## Metabolites in embryos of dry barley seeds from landrace HOR 2110 grown under control conditions

Embryos were hand-dissected from dry, after-ripened seeds of the Austrian two-rowed malting barley landrace HOR 2110. This landrace is a tall 'Hana-type' line with large, vigorous seeds. The mother plants were kept at 22/18 °C day/night with regular watering from a week after flowering until harvest. Polar and semi-polar metabolites were extracted and analysed by gas chromatography–mass spectrometry after derivatization.

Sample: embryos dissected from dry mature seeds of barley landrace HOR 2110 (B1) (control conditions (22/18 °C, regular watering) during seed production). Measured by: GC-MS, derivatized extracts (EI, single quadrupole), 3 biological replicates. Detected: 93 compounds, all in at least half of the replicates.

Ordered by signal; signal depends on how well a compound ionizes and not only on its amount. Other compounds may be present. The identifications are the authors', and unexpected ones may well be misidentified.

| rank | molecule | seen in |
| --- | --- | --- |
| 1 | Sucrose | 3/3 |
| 2 | Raffinose | 3/3 |
| 3 | Phosphoric acid | 3/3 |
| 4 | Asparagine | 3/3 |
| 5 | Galactinol | 3/3 |
| 6 | Stachyose | 3/3 |
| 7 | Citric acid | 3/3 |
| 8 | Glutamic acid | 3/3 |
| 9 | Malic acid | 3/3 |
| 10 | Sitosterol | 3/3 |
| 11 | myo-Inositol | 3/3 |
| 12 | Alanine | 3/3 |
| 13 | Proline | 3/3 |
| 14 | Arginine | 3/3 |
| 15 | Galactosylglycerol | 3/3 |
| 16 | Aspartic acid | 3/3 |
| 17 | Pipecolic acid | 3/3 |
| 18 | Tryptophan | 3/3 |
| 19 | Glucose | 3/3 |
| 20 | Gluconic acid | 3/3 |
| 21 | Glutamine | 3/3 |
| 22 | Campesterol | 3/3 |
| 23 | Cysteine | 3/3 |
| 24 | Valine | 3/3 |
| 25 | Sorbitol | 3/3 |
| 26 | Histidine | 3/3 |
| 27 | Fructose | 3/3 |
| 28 | Glycine | 3/3 |
| 29 | Phenylalanine | 3/3 |
| 30 | Galactose | 3/3 |
| 31 | Threonine | 3/3 |
| 32 | alpha-Tocopherol | 3/3 |
| 33 | Maltose | 3/3 |
| 34 | Mannose | 3/3 |
| 35 | Ethanolamine | 3/3 |
| 36 | Allantoin | 3/3 |
| 37 | Galactonic acid | 3/3 |
| 38 | GABA | 3/3 |
| 39 | Succinic acid | 3/3 |
| 40 | Glycerol 3-phosphate | 3/3 |
| 41 | Stigmasterol | 3/3 |
| 42 | Isoleucine | 3/3 |
| 43 | Leucine | 3/3 |
| 44 | Tyrosine | 3/3 |
| 45 | Xylitol | 3/3 |
| 46 | 2-Oxoglutaric acid | 3/3 |
| 47 | Lysine | 3/3 |
| 48 | Arabitol | 3/3 |
| 49 | Mannitol | 3/3 |
| 50 | trans-Aconitic acid | 3/3 |
| 51 | Serine | 3/3 |
| 52 | Arabinose | 3/3 |
| 53 | Putrescine | 3/3 |
| 54 | Fumaric acid | 3/3 |
| 55 | Malonic acid | 3/3 |
| 56 | Sucrose 6-phosphate | 3/3 |
| 57 | Erythritol | 3/3 |
| 58 | Adenine | 3/3 |
| 59 | Glycolic acid | 3/3 |
| 60 | Trehalose | 3/3 |
| 61 | gamma-Tocopherol | 3/3 |
| 62 | Linoleic acid | 3/3 |
| 63 | Ribose | 3/3 |
| 64 | Xylose | 3/3 |
| 65 | beta-Alanine | 3/3 |
| 66 | Agmatine | 3/3 |
| 67 | Glyceric acid | 3/3 |
| 68 | Methionine | 3/3 |
| 69 | MG 16:0 | 3/3 |
| 70 | scyllo-Inositol | 3/3 |
| 71 | MG 18:0 | 3/3 |
| 72 | Aminoadipic acid | 3/3 |
| 73 | Homoserine | 3/3 |
| 74 | Inositol phosphate | 3/3 |
| 75 | Uridine | 3/3 |
| 76 | Threonic acid | 3/3 |
| 77 | Nicotinic acid | 3/3 |
| 78 | Indole-3-acetonitrile | 3/3 |
| 79 | 3-Aminoisobutanoic acid | 3/3 |
| 80 | Ribonic acid | 3/3 |
| 81 | Erythronic acid | 3/3 |
| 82 | FA 18:3 | 3/3 |
| 83 | Glycerol 2-phosphate | 3/3 |
| 84 | MG 18:2 | 3/3 |
| 85 | Pentonic acid | 3/3 |
| 86 | 2,4-Dihydroxybutanoic acid | 3/3 |
| 87 | Catechin | 2/3 |
| 88 | Methyl phosphate | 3/3 |
| 89 | Threitol | 3/3 |
| 90 | 2-Aminobutyric acid | 3/3 |
| 91 | Tyramine | 2/3 |
| 92 | Quinic acid | 2/3 |
| 93 | Dehydroascorbic acid | 3/3 |

Sucrose and raffinose dominate, and galactinol and stachyose are also prominent. This fits the raffinose-family oligosaccharides that accumulate in desiccation-tolerant seed embryos. Asparagine stands out among the amino acids, as expected for a nitrogen-storage compound in mature seeds.